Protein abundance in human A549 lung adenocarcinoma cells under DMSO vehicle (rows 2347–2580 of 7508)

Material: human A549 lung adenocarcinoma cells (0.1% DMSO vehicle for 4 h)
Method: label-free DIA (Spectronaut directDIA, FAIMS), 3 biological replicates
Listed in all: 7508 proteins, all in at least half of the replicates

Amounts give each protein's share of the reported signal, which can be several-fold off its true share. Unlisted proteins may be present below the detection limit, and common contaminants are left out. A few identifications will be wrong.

2347. NECTIN2 (Nectin-2)  48 ppm
2348. FKBP5 (Peptidyl-prolyl cis-trans isomerase FKBP5)  48 ppm
2349. DCTD (Deoxycytidylate deaminase)  48 ppm
2350. VAMP3 (Vesicle-associated membrane protein 3)  48 ppm
2351. ZFPL1 (Zinc finger protein-like 1)  48 ppm
2352. POLD2 (DNA polymerase delta subunit 2)  48 ppm
2353. TAF15 (TATA-binding protein-associated factor 2N)  48 ppm
2354. LPIN1 (Phosphatidate phosphatase LPIN1)  48 ppm
2355. PLXNB2 (Plexin-B2)  48 ppm
2356. CYBC1 (Cytochrome b-245 chaperone 1)  48 ppm
2357. POLR1G (DNA-directed RNA polymerase I subunit RPA34)  48 ppm
2358. HDDC2 (5'-deoxynucleotidase HDDC2)  48 ppm
2359. VPS45 (Vacuolar protein sorting-associated protein 45)  48 ppm
2360. PPM1F (Protein phosphatase 1F)  48 ppm
2361. ARIH1 (E3 ubiquitin-protein ligase ARIH1)  48 ppm
2362. FA2H (Fatty acid 2-hydroxylase)  48 ppm
2363. NSUN5 (28S rRNA (cytosine-C(5))-methyltransferase)  48 ppm
2364. GYS1 (Glycogen [starch] synthase, muscle)  48 ppm
2365. RTN4IP1 (NAD(P)H oxidoreductase RTN4IP1, mitochondrial)  48 ppm
2366. SPECC1 (Cytospin-B)  48 ppm
2367. RAB5A (Ras-related protein Rab-5A)  47 ppm
2368. CCDC51 (Mitochondrial potassium channel)  47 ppm
2369. MPZL1 (Myelin protein zero-like protein 1)  47 ppm
2370. CNBP (CCHC-type zinc finger nucleic acid binding protein)  47 ppm
2371. CLPTM1L (Lipid scramblase CLPTM1L)  47 ppm
2372. CHMP1A (Charged multivesicular body protein 1a)  47 ppm
2373. CHMP7 (Charged multivesicular body protein 7)  47 ppm
2374. SEH1L (Nucleoporin SEH1)  47 ppm
2375. MAVS (Mitochondrial antiviral-signaling protein)  47 ppm
2376. TBC1D13 (TBC1 domain family member 13)  47 ppm
2377. NCOR1 (Nuclear receptor corepressor 1)  47 ppm
2378. PACS1 (Phosphofurin acidic cluster sorting protein 1)  47 ppm
2379. STAMBP (STAM-binding protein)  47 ppm
2380. GTF2E2 (Transcription initiation factor IIE subunit beta)  47 ppm
2381. SUCLG1 (Succinate--CoA ligase [ADP/GDP-forming] subunit alpha, mitochondrial)  47 ppm
2382. RPS26 (Small ribosomal subunit protein eS26)  47 ppm
2383. NBN (Nibrin)  47 ppm
2384. PMPCA (Mitochondrial-processing peptidase subunit alpha)  47 ppm
2385. SIPA1 (Signal-induced proliferation-associated protein 1)  47 ppm
2386. RRAGA (Ras-related GTP-binding protein A)  47 ppm
2387. POLR1E (DNA-directed RNA polymerase I subunit RPA49)  47 ppm
2388. KNTC1 (Kinetochore-associated protein 1)  47 ppm
2389. FAM107B (Protein FAM107B)  47 ppm
2390. EMC3 (ER membrane protein complex subunit 3)  47 ppm
2391. GOLGA5 (Golgin subfamily A member 5)  47 ppm
2392. IGF1R (Insulin-like growth factor 1 receptor)  47 ppm
2393. WRAP53 (Telomerase Cajal body protein 1)  47 ppm
2394. MRPL37 (Large ribosomal subunit protein mL37)  47 ppm
2395. FAF1 (FAS-associated factor 1)  47 ppm
2396. WDR81 (WD repeat-containing protein 81)  47 ppm
2397. MAPK14 (Mitogen-activated protein kinase 14)  47 ppm
2398. CMTR1 (Cap-specific mRNA (nucleoside-2'-O-)-methyltransferase 1)  47 ppm
2399. PARVA (Alpha-parvin)  47 ppm
2400. BTF3L4 (Transcription factor BTF3 homolog 4)  47 ppm
2401. RAP2C (Ras-related protein Rap-2c)  47 ppm
2402. VAC14 (Protein VAC14 homolog)  46 ppm
2403. BID (BH3-interacting domain death agonist)  46 ppm
2404. NCOA5 (Nuclear receptor coactivator 5)  46 ppm
2405. RAVER1 (Ribonucleoprotein PTB-binding 1)  46 ppm
2406. DCTPP1 (dCTP pyrophosphatase 1)  46 ppm
2407. ACBD5 (Acyl-CoA-binding domain-containing protein 5)  46 ppm
2408. PRKACB (cAMP-dependent protein kinase catalytic subunit beta)  46 ppm
2409. SPATS2L (SPATS2-like protein)  46 ppm
2410. EIF2B2 (Translation initiation factor eIF2B subunit beta)  46 ppm
2411. CD2BP2 (CD2 antigen cytoplasmic tail-binding protein 2)  46 ppm
2412. SEL1L (Protein sel-1 homolog 1)  46 ppm
2413. ERLEC1 (Endoplasmic reticulum lectin 1)  46 ppm
2414. RAB35 (Ras-related protein Rab-35)  46 ppm
2415. OS9 (Protein OS-9)  46 ppm
2416. DNAJC10 (DnaJ homolog subfamily C member 10)  46 ppm
2417. SPATS2 (Spermatogenesis-associated serine-rich protein 2)  46 ppm
2418. SWAP70 (Switch-associated protein 70)  46 ppm
2419. TP53RK (EKC/KEOPS complex subunit TP53RK)  46 ppm
2420. PIN1 (Peptidyl-prolyl cis-trans isomerase NIMA-interacting 1)  46 ppm
2421. STK39 (STE20/SPS1-related proline-alanine-rich protein kinase)  46 ppm
2422. TSPAN14 (Tetraspanin-14)  46 ppm
2423. FKBP1A (Peptidyl-prolyl cis-trans isomerase FKBP1A)  46 ppm
2424. METTL1 (tRNA (guanine-N(7)-)-methyltransferase)  46 ppm
2425. GLA (Alpha-galactosidase A)  46 ppm
2426. LSM6 (U6 snRNA-associated Sm-like protein LSm6)  46 ppm
2427. CDH2 (Cadherin-2)  46 ppm
2428. EXOC5 (Exocyst complex component 5)  46 ppm
2429. PPP4R1 (Serine/threonine-protein phosphatase 4 regulatory subunit 1)  46 ppm
2430. RPS15 (Small ribosomal subunit protein uS19)  46 ppm
2431. GNPNAT1 (Glucosamine 6-phosphate N-acetyltransferase)  46 ppm
2432. NFKB2 (Nuclear factor NF-kappa-B p100 subunit)  46 ppm
2433. HEXIM1 (Protein HEXIM1)  46 ppm
2434. IMPDH1 (Inosine-5'-monophosphate dehydrogenase 1)  46 ppm
2435. CHID1 (Chitinase domain-containing protein 1)  45 ppm
2436. MRPL10 (Large ribosomal subunit protein uL10m)  45 ppm
2437. LIMCH1 (LIM and calponin homology domains-containing protein 1)  45 ppm
2438. AKT1 (RAC-alpha serine/threonine-protein kinase)  45 ppm
2439. THOC6 (THO complex subunit 6)  45 ppm
2440. RPL22L1 (Ribosomal protein eL22-like)  45 ppm
2441. CDC73 (Parafibromin)  45 ppm
2442. HIP1R (Huntingtin-interacting protein 1-related protein)  45 ppm
2443. UPP1 (Uridine phosphorylase 1)  45 ppm
2444. ADGRE5 (Adhesion G protein-coupled receptor E5)  45 ppm
2445. PGM2 (Phosphopentomutase)  45 ppm
2446. SFXN3 (Sideroflexin-3)  45 ppm
2447. PRPSAP2 (Phosphoribosyl pyrophosphate synthase-associated protein 2)  45 ppm
2448. PUM1 (Pumilio homolog 1)  45 ppm
2449. ANKRD28 (Serine/threonine-protein phosphatase 6 regulatory ankyrin repeat subunit A)  45 ppm
2450. ZNF598 (E3 ubiquitin-protein ligase ZNF598)  45 ppm
2451. TRIP12 (E3 ubiquitin-protein ligase TRIP12)  45 ppm
2452. STAU2 (Double-stranded RNA-binding protein Staufen homolog 2)  45 ppm
2453. PHLDB2 (Pleckstrin homology-like domain family B member 2)  45 ppm
2454. DCAF13 (DDB1- and CUL4-associated factor 13)  45 ppm
2455. ELP3 (Elongator complex protein 3)  45 ppm
2456. DHX57 (Putative ATP-dependent RNA helicase DHX57)  45 ppm
2457. NDUFB11 (NADH dehydrogenase [ubiquinone] 1 beta subcomplex subunit 11, mitochondrial)  45 ppm
2458. AIFM2 (Ferroptosis suppressor protein 1)  45 ppm
2459. C8orf33 (UPF0488 protein C8orf33)  45 ppm
2460. HIBCH (3-hydroxyisobutyryl-CoA hydrolase, mitochondrial)  45 ppm
2461. IK (Protein Red)  45 ppm
2462. MRPS5 (Small ribosomal subunit protein uS5m)  45 ppm
2463. ERC1 (ELKS/Rab6-interacting/CAST family member 1)  44 ppm
2464. PLEKHA5 (Pleckstrin homology domain-containing family A member 5)  44 ppm
2465. RNF20 (E3 ubiquitin-protein ligase BRE1A)  44 ppm
2466. NARS2 (Asparaginyl-tRNA synthetase)  44 ppm
2467. AATF (Protein AATF)  44 ppm
2468. NKTR (NK-tumor recognition protein)  44 ppm
2469. BCKDHA (2-oxoisovalerate dehydrogenase subunit alpha, mitochondrial)  44 ppm
2470. AKT2 (RAC-beta serine/threonine-protein kinase)  44 ppm
2471. GNG12 (Guanine nucleotide-binding protein G(I)/G(S)/G(O) subunit gamma-12)  44 ppm
2472. CMBL (Carboxymethylenebutenolidase homolog)  44 ppm
2473. INTS13 (Integrator complex subunit 13)  44 ppm
2474. RAB3D (Ras-related protein Rab-3D)  44 ppm
2475. SLC4A2 (Anion exchange protein 2)  44 ppm
2476. DHRS4 (Dehydrogenase/reductase SDR family member 4)  44 ppm
2477. NRBP1 (Nuclear receptor-binding protein)  44 ppm
2478. DDAH2 (Putative hydrolase DDAH2)  44 ppm
2479. NMD3 (60S ribosomal export protein NMD3)  44 ppm
2480. BABAM1 (BRISC and BRCA1-A complex member 1)  44 ppm
2481. TRAPPC5 (Trafficking protein particle complex subunit 5)  44 ppm
2482. NUP50 (Nuclear pore complex protein Nup50)  44 ppm
2483. MIPEP (Mitochondrial intermediate peptidase)  44 ppm
2484. SURF1 (Surfeit locus protein 1)  44 ppm
2485. SART1 (U4/U6.U5 tri-snRNP-associated protein 1)  44 ppm
2486. ABI1 (Abl interactor 1)  44 ppm
2487. MTOR (Serine/threonine-protein kinase mTOR)  44 ppm
2488. ARFGAP1 (ADP-ribosylation factor GTPase-activating protein 1)  44 ppm
2489. ZC3H11A (Zinc finger CCCH domain-containing protein 11A)  44 ppm
2490. ZCCHC8 (Zinc finger CCHC domain-containing protein 8)  44 ppm
2491. NR3C1 (Glucocorticoid receptor)  44 ppm
2492. HEATR3 (HEAT repeat-containing protein 3)  44 ppm
2493. GTF2B (Transcription initiation factor IIB)  44 ppm
2494. PPP2R5C (Serine/threonine-protein phosphatase 2A 56 kDa regulatory subunit gamma isoform)  44 ppm
2495. COPS7B (COP9 signalosome complex subunit 7b)  44 ppm
2496. PIK3R4 (Phosphoinositide 3-kinase regulatory subunit 4)  44 ppm
2497. CUL1 (Cullin-1)  44 ppm
2498. APOO (MICOS complex subunit MIC26)  43 ppm
2499. RABL6 (Rab-like protein 6)  43 ppm
2500. DOCK5 (Dedicator of cytokinesis protein 5)  43 ppm
2501. CEP170 (Centrosomal protein of 170 kDa)  43 ppm
2502. RGPD5 (RANBP2-like and GRIP domain-containing protein 5/6)  43 ppm
2503. SLC35F6 (Solute carrier family 35 member F6)  43 ppm
2504. HDAC1 (Histone deacetylase 1)  43 ppm
2505. STRN (Striatin)  43 ppm
2506. BCLAF1 (Bcl-2-associated transcription factor 1)  43 ppm
2507. LSM3 (U6 snRNA-associated Sm-like protein LSm3)  43 ppm
2508. MYEF2 (Myelin expression factor 2)  43 ppm
2509. RHPN2 (Rhophilin-2)  43 ppm
2510. APIP (Methylthioribulose-1-phosphate dehydratase)  43 ppm
2511. PPIE (Peptidyl-prolyl cis-trans isomerase E)  43 ppm
2512. DDX60 (Probable ATP-dependent RNA helicase DDX60)  43 ppm
2513. DIP2B (Disco-interacting protein 2 homolog B)  43 ppm
2514. CDK6 (Cyclin-dependent kinase 6)  43 ppm
2515. HGD (Homogentisate 1,2-dioxygenase)  43 ppm
2516. ARFGAP3 (ADP-ribosylation factor GTPase-activating protein 3)  43 ppm
2517. PRKRA (Interferon-inducible double-stranded RNA-dependent protein kinase activator A)  43 ppm
2518. GHDC (GH3 domain-containing protein)  43 ppm
2519. DDX41 (Probable ATP-dependent RNA helicase DDX41)  43 ppm
2520. OSBPL9 (Oxysterol-binding protein-related protein 9)  43 ppm
2521. RWDD1 (RWD domain-containing protein 1)  43 ppm
2522. ARF1 (ADP-ribosylation factor 1)  43 ppm
2523. KIF13B (Kinesin-like protein KIF13B)  43 ppm
2524. NAT14 (Probable N-acetyltransferase 14)  43 ppm
2525. CERT1 (Ceramide transfer protein)  43 ppm
2526. YIPF3 (Protein YIPF3)  43 ppm
2527. POP1 (Ribonucleases P/MRP protein subunit POP1)  43 ppm
2528. PITPNA (Phosphatidylinositol transfer protein alpha isoform)  43 ppm
2529. MYO6 (Unconventional myosin-VI)  43 ppm
2530. NT5C3A (Cytosolic 5'-nucleotidase 3A)  43 ppm
2531. CEMIP2 (Cell surface hyaluronidase CEMIP2)  43 ppm
2532. UTP18 (U3 small nucleolar RNA-associated protein 18 homolog)  43 ppm
2533. MRPS24 (Small ribosomal subunit protein uS3m)  43 ppm
2534. SH3PXD2B (SH3 and PX domain-containing protein 2B)  43 ppm
2535. UCK2 (Uridine-cytidine kinase 2)  43 ppm
2536. PDF (Peptide deformylase, mitochondrial)  43 ppm
2537. TSPAN3 (Tetraspanin-3)  43 ppm
2538. GSTZ1 (Maleylacetoacetate isomerase)  43 ppm
2539. SUGP2 (SURP and G-patch domain-containing protein 2)  43 ppm
2540. SMARCA2 (SWI/SNF-related matrix-associated actin-dependent regulator of chromatin subfamily A member 2)  43 ppm
2541. COA3 (Cytochrome c oxidase assembly factor 3 homolog, mitochondrial)  43 ppm
2542. TRAPPC1 (Trafficking protein particle complex subunit 1)  43 ppm
2543. SLC23A2 (Solute carrier family 23 member 2)  43 ppm
2544. ANAPC7 (Anaphase-promoting complex subunit 7)  42 ppm
2545. UTP4 (U3 small nucleolar RNA-associated protein 4 homolog)  42 ppm
2546. EEA1 (Early endosome antigen 1)  42 ppm
2547. LRBA (Lipopolysaccharide-responsive and beige-like anchor protein)  42 ppm
2548. TEX10 (Testis-expressed protein 10)  42 ppm
2549. USP11 (Ubiquitin carboxyl-terminal hydrolase 11)  42 ppm
2550. IL18 (Interleukin-18)  42 ppm
2551. QSOX2 (Sulfhydryl oxidase 2)  42 ppm
2552. FIP1L1 (Pre-mRNA 3'-end-processing factor FIP1)  42 ppm
2553. ASH2L (Set1/Ash2 histone methyltransferase complex subunit ASH2)  42 ppm
2554. NIF3L1 (NIF3-like protein 1)  42 ppm
2555. ERMP1 (Endoplasmic reticulum metallopeptidase 1)  42 ppm
2556. TRMT112 (Multifunctional methyltransferase subunit TRM112-like protein)  42 ppm
2557. SHKBP1 (SH3KBP1-binding protein 1)  42 ppm
2558. TUBA3E (Tubulin alpha-3E chain)  42 ppm
2559. DCPS (m7GpppX diphosphatase)  42 ppm
2560. AIDA (Axin interactor, dorsalization-associated protein)  42 ppm
2561. AQR (RNA helicase aquarius)  42 ppm
2562. NDUFA11 (NADH dehydrogenase [ubiquinone] 1 alpha subcomplex subunit 11)  42 ppm
2563. STK4 (Serine/threonine-protein kinase 4)  42 ppm
2564. LEMD3 (Inner nuclear membrane protein Man1)  42 ppm
2565. NFS1 (Cysteine desulfurase)  42 ppm
2566. LZIC (Protein LZIC)  42 ppm
2567. CUL3 (Cullin-3)  42 ppm
2568. YLPM1 (YLP motif-containing protein 1)  42 ppm
2569. PI4K2A (Phosphatidylinositol 4-kinase type 2-alpha)  42 ppm
2570. NT5C (5'(3')-deoxyribonucleotidase, cytosolic type)  42 ppm
2571. NUBP2 (Cytosolic Fe-S cluster assembly factor NUBP2)  42 ppm
2572. MYDGF (Myeloid-derived growth factor)  42 ppm
2573. PKP3 (Plakophilin-3)  42 ppm
2574. TBC1D17 (TBC1 domain family member 17)  42 ppm
2575. ATP1B3 (Sodium/potassium-transporting ATPase subunit beta-3)  42 ppm
2576. THOC5 (THO complex subunit 5)  42 ppm
2577. RPRD1A (Regulation of nuclear pre-mRNA domain-containing protein 1A)  42 ppm
2578. TMEM97 (Sigma intracellular receptor 2)  42 ppm
2579. GTF3C4 (General transcription factor 3C polypeptide 4)  42 ppm
2580. DFFA (DNA fragmentation factor subunit alpha)  42 ppm